**Sus scrofa A0A287BNL5 – Uncharacterized protein**

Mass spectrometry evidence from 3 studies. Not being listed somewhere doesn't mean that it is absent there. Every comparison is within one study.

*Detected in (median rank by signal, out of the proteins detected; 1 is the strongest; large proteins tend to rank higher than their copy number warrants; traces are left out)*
* heart left ventricle  #690 of 3500 (1 study)
* skeletal muscle  #490 of 780 (1 study)

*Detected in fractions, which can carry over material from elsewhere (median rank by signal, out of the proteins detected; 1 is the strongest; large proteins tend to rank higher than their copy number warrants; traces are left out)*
* heart, extracellular matrix  #71 of 530 (1 study)